## Homo sapiens ANGEL2 – Protein angel homolog 2 [Q5VTE6]

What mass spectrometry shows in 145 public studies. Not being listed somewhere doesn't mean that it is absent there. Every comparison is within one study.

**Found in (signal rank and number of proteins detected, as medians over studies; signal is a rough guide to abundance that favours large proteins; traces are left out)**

- SK-N-SH cells | #1200 of 3300 (1 study)
- MOLM-13 cells | #1500 of 3800 (1 study)
- differentiated neural progenitor cells | #2200 of 5900 (1 study)
- BE(2)-C cells | #2500 of 7400 (1 study)
- SK-N-SH cells (Homo sapiens with Japanese encephalitis virus) | #1600 of 3200 (1 study)
- Kasumi-1 cells | #1600 of 3000 (1 study)
- SK-N-SH cells (Homo sapiens with West Nile virus) | #1800 of 3200 (1 study)
- HL-60 cells | #2100 of 3800 (1 study)
- SCaBER cells | #2700 of 5400 (1 study)
- HEL cells | #2800 of 5500 (1 study)
- LM2 cells | #3500 of 7100 (1 study)
- embryoid bodies | #4000 of 9500 (1 study)
- SNU-C5 cells (Homo sapiens with Escherichia coli) | #4200 of 9100 (1 study)
- NT2-D1 cells | #3100 of 4800 (1 study)
- AML cells | #3600 of 6600 (1 study)
- SNU-C5 cells | #4000 of 8000 (1 study)
- HEK293 Flp-In cells | #4100 of 8400 (1 study)
- iPSC-derived cardiomyocytes | #4200 of 8600 (2 studies, 2000 to 6400)
- neurons | #3400 of 5800 (1 study)
- mammary xenograft tumor (Homo sapiens with Mus musculus) | #4100 of 8100 (1 study)
- A549 cells (Homo sapiens with Human adenovirus C serotype 5) | #3500 of 5600 (1 study)
- double-positive cells | #3500 of 5800 (1 study)
- neural progenitor cells | #3800 of 6700 (2 studies, 3700 to 3900)
- SH-SY5Y cells | #4300 of 8600 (8 studies, middle half 4100 to 4600)
- MIA PaCa-2 cells | #4000 of 7400 (2 studies, 3500 to 4500)
- OV231 cells | #4000 of 7200 (1 study)
- NB1 cells | #4300 of 8300 (2 studies, 3300 to 5300)
- PANC-1 cells | #4300 of 8500 (2 studies, 3800 to 4900)
- K562 cells | #4000 of 6900 (1 study)
- placenta barrier model | #4100 of 7000 (1 study)
- prefrontal cortex | #4500 of 8500 (1 study)
- iPSC-derived dopaminergic neurons | #4600 of 8800 (1 study)
- MEL202 R625G-DEG cells | #4400 of 7900 (1 study)
- MCF10A cells | #4300 of 7400 (3 studies, 300 to 5700)
- stem cell-derived cerebral organoids | #3700 of 5600 (1 study)
- A549 cells (Homo sapiens with Influenza A virus) | #4700 of 8800 (2 studies, 3800 to 5600)
- cultured adipocytes | #3900 of 6000 (1 study)
- T-REx-293 cells | #4800 of 8900 (1 study)
- MM.1S cells | #4400 of 7600 (2 studies, 4300 to 4500)
- MCF7 and T47D cells | #4400 of 7400 (1 study)
- THP-1 macrophages | #4300 of 7100 (1 study)
- dermal fibroblasts | #3900 of 5900 (1 study)
- OECM-1 cells | #4200 of 6700 (1 study)
- embryonic stem cells | #4700 of 8100 (4 studies, 4100 to 5000)
- iPSC-derived cardiac cells | #4300 of 6800 (1 study)
- Ewing sarcoma xenograft tumors (Homo sapiens with Mus musculus) | #3900 of 5600 (1 study)
- K029A cells | #4100 of 6300 (1 study)
- NCI-H660 cells | #5100 of 9500 (1 study)
- THP-1 macrophages (Homo sapiens with Vaccinia virus) | #4400 of 7200 (1 study)
- HEK293T cells | #4700 of 8000 (8 studies, middle half 4300 to 5400)
- T-ALL cells | #4600 of 7500 (1 study)
- mesenchymal stem cells | #4200 of 6300 (1 study)
- induced pluripotent stem cells | #4700 of 7800 (9 studies, middle half 4300 to 5300)
- iPSC-derived midbrain progenitor cells | #4400 of 6700 (1 study)
- hESC-derived organoids | #4500 of 7200 (1 study)
- IMR-90 cells | #4700 of 7500 (1 study)
- PSN1 cells | #5100 of 8900 (1 study)
- 2-cell embryo | #4200 of 6100 (1 study)
- A2780 cells | #4700 of 7300 (1 study)
- lymphoma cell lines | #5200 of 9100 (1 study)
- melanoma cells | #4800 of 7400 (1 study)
- MDA-MB-231 cells | #5400 of 9500 (2 studies, 4800 to 5900)
- A549 cells | #5000 of 8000 (5 studies, 4500 to 5700)
- foreskin fibroblasts | #5300 of 9000 (1 study)
- fibroblasts (Homo sapiens with Human betaherpesvirus 5) | #4700 of 6900 (1 study)
- iPSC-derived neuronal cells | #4900 of 7600 (1 study)
- D283 Med cells | #5500 of 9600 (1 study)
- head and neck squamous cell carcinoma tumor | #5500 of 9200 (1 study)
- HEK293 cells | #4900 of 7300 (11 studies, middle half 3600 to 5400)
- HT-1080 cells | #5300 of 8500 (2 studies, 4900 to 5700)
- cultured cancer cells | #5200 of 8300 (1 study)
- SK-N-BE(2) cells | #5000 of 7600 (1 study)
- kidney tubular epithelial cells | #5500 of 9200 (1 study)
- OVCAR-3 cells | #4900 of 7300 (1 study)
- Flp-In 293 cells | #5100 of 7700 (1 study)
- cultured breast cell line | #4900 of 6900 (1 study)
- iPSC-derived neural cells | #5300 of 8300 (1 study)
- RC-K8 cells | #5200 of 7800 (1 study)
- Flp-In T-REx 293 cells | #5400 of 8300 (1 study)
- HAP1 cells | #5500 of 8500 (2 studies, 4900 to 6100)
- LS180 cells | #6300 of 11000 (1 study)
- A375 cells | #5800 of 9000 (1 study)
- lentoid bodies | #5700 of 8700 (1 study)
- SK-MEL-28 cells | #6400 of 11000 (1 study)
- iPSC-derived macrophages | #5900 of 9100 (1 study)
- PC-3 cells | #6100 of 9000 (1 study)
- prostate cancer cells | #6300 of 9600 (1 study)
- HCT116 cells | #6100 of 9000 (3 studies, 4400 to 7500)
- 1321N1 cells | #6800 of 11000 (1 study)
- Huh7 cells | #7400 of 11000 (1 study)

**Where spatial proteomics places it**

- nucleus | NCI-H1568 cells, NCI-H1975 cells, NCI-H2009 cells, NCI-H727 cells, SGBS preadipocytes
- nucleosol | HCC827 cells, MCF7 cells, NCI-H322 cells

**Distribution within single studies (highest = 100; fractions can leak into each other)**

- HCC1569 cells 100, SK-BR-3 cells 97, HCC1187 cells 83, BT-549 cells 69, down to MCF7 cells 51
- HCC1143 cells 100, MDA-MB-157 cells 79, HCC38 cells 72, CAL-51 cells 70, down to MCF7 cells 44
- HCC2157 cells 100, SUM185PE cells 82, MDA-MB-453 cells 82, HCC1599 cells 72, down to HCC1937 cells 52
- embryoid bodies 100, embryonic stem cells 91, foreskin fibroblasts 55

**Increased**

- 14 days of differentiation (PBS) vs undifferentiated, in human neural stem cells differentiated in culture for 14 days vs human neural stem cells in culture: 1.6-fold (n=3)
- doxycycline-induced EWSR1-FLI1 knockdown vs untreated, in human EW-7 Ewing sarcoma cells with doxycycline-inducible EWSR1-FLI1 shRNA: 1.6-fold (n=3)
- YME1L siRNA vs control siRNA, in wild type, in mitochondria isolated from human HEK293 cells: 1.7-fold (n=3)
- MERS-CoV infection (24 h) vs mock, in human Huh7 hepatoma cells: 1.3-fold (n=3)
- Ngn2-induced neurons (18 days) vs hiPSCs, in human hiPSC-derived Ngn2-induced neurons vs human hiPSCs: 7.2-fold (n=2)
- iPSC 201B7 vs parental dermal fibroblasts, in human induced pluripotent stem cells 201B7 vs human dermal fibroblasts HDF1388 in culture: 2.1-fold (n=3)
- 100 nM crenolanib vs DMSO control, in human MOLM-14 acute myeloid leukemia cells: 1.5-fold (n=3)
- 500 nM brequinar (7 days) vs DMSO, in human PaTu-8902 pancreatic cancer cells: 1.3-fold (n=3)
- 5 uM brequinar (7 days) vs DMSO, in human PaTu-8902 pancreatic cancer cells: 1.4-fold (n=3)
- retinoic acid (7 days) vs vehicle, in human SH-SY5Y neuroblastoma cells: 1.9-fold (n=3)

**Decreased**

- EBV infection (2 days) vs uninfected, in primary B cells isolated from human peripheral blood and cultured: 1.3-fold (n=3)
- EBV infection (4 days) vs uninfected, in primary B cells isolated from human peripheral blood and cultured: 1.7-fold (n=3)
- EBV infection (7 days) vs uninfected, in primary B cells isolated from human peripheral blood and cultured: 1.8-fold (n=3)
- EBV infection (14 days) vs uninfected, in primary B cells isolated from human peripheral blood and cultured: 1.8-fold (n=3)
- EBV infection (28 days) vs uninfected, in primary B cells isolated from human peripheral blood and cultured: 1.9-fold (n=3)
- CB039 (24 h) vs DMSO, in human HCT-116 colon cancer cells: 2.6-fold (n=4)
- COX6B1 knockout vs wild type, in human HEK293 cells: 1.8-fold (n=3)
- chronic heat stress 39 °C for 4 days vs 37 °C, wild type, in human HEK293T cells: 1.9-fold (n=3)
- chronic heat stress 39 °C for 1 day vs 37 °C, Hsp90α knockout, in human HEK293T cells: 1.5-fold (n=3)
- chronic heat stress 39 °C for 4 days vs 37 °C, Hsp90α knockout, in human HEK293T cells: 2.1-fold (n=3)
- chronic heat stress 39 °C for 4 days vs 37 °C, Hsp90β knockout, in human HEK293T cells: 1.6-fold (n=3)
- induced hepatocytes vs iPSCs, both control, in induced hepatocytes differentiated from human iPSCs in culture vs human induced pluripotent stem cells: 4.5-fold (n=5)
- day 12 vs day 0 of neuronal differentiation, in H9 human embryonic stem cells differentiating into induced neurons by NGN2 induction: 1.4-fold (n=2)
- day 60 vs day 5 of maturation, wild type, in human iPSC-derived cardiomyocytes: 8.3-fold (n=3)
- iPSC-derived endothelial cells (day 21) vs undifferentiated iPSCs, in human iPSC-derived endothelial cells vs human induced pluripotent stem cells: 3.2-fold (n=3)
- day 17 of differentiation vs day 0, in human induced pluripotent stem cells differentiated into keratinocytes in culture: 2.3-fold (n=5)
- day 28 of neuronal differentiation vs undifferentiated iPSCs, in human KOLF2.1J iPSCs differentiated into neurons in culture: 1.7-fold (n=5)
- day 5 vs day 0 of doxycycline-induced NGN3 differentiation, in human NGN3-inducible iPSC-derived neurons (NGN3m line) differentiated in culture: 1.6-fold (n=3)
- day 11 of differentiation vs day 0 iPSCs, in human Ff-I01 iPSCs differentiated into hepatocyte-like cells in 2D culture: 1.4-fold (n=3)
- day 13 of differentiation vs day 0 iPSCs, in human Ff-I01 iPSCs differentiated into hepatocyte-like cells in 2D culture: 1.7-fold (n=3)
- day 17 of differentiation vs day 0 iPSCs, in human Ff-I01 iPSCs differentiated into hepatocyte-like cells in 2D culture: 1.6-fold (n=2)
- day 21 of differentiation vs day 0 iPSCs, in human Ff-I01 iPSCs differentiated into hepatocyte-like cells in 2D culture: 2.1-fold (n=3)
- CDS2 knockout vs control sgRNA, in human K562 leukemia cells: 1.6-fold (n=4)
- 100 nM CG-428 (2 h) vs DMSO, in human KM-12 colorectal cancer cells: 1.6-fold (n=3)
- long-term estrogen-deprived (LTED) vs parental, both serum-starved and unstimulated, in human MCF7 breast cancer cells: 1.8-fold (n=3)
- long-term estrogen-deprived (LTED) cells in their own estrogen-free medium vs parental cells in normal medium, in human MCF7 breast cancer cells: 2.2-fold (n=3)
- radioresistant vs parental (radiosensitive), in human MDA-MB-231 triple-negative breast cancer cells: 2-fold (n=3)
- palbociclib alone (enlarged) vs palbociclib plus Torin1 for 6 days, in human RPE1 cells arrested in G1 with palbociclib: 2.1-fold (n=3)

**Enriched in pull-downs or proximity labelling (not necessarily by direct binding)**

- One-STrEP-LGP2 pull-down vs One-STrEP-Cherry pull-down, in Strep-tag pull-downs from human HEK293 cells: quantified only in LGP2 bait (n=3)
- anti-TOMM20 antibody vs control IgG, in antibody-guided proximity-labeling pull-downs from human HEK293T cells: 7.3-fold (n=3)
- TurboID-TRIM52 pull-down vs TurboID-EGFP pull-down, both with epoxomicin, in streptavidin pull-downs of biotinylated proteins from human RKO cells expressing TurboID-TRIM52 vs streptavidin pull-downs of biotinylated proteins from human RKO cells expressing TurboID-EGFP: 2.6-fold (n=3)
- poly(I:C) vs poly(C), in nucleic acid affinity pull-downs from lysates of human THP-1 cells: quantified only in poly(I:C) (n=4)

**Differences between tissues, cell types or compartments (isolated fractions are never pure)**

- nucleus vs cytosol, resting cells, in Homo sapiens CD4+ T cells: 2.4-fold higher (n=3)
- foreskin fibroblasts vs H9 embryonic stem cells, in Homo sapiens: 1.7-fold lower (n=3)
- foreskin fibroblasts vs HS980 embryonic stem cells, in Homo sapiens: 1.4-fold lower (n=3)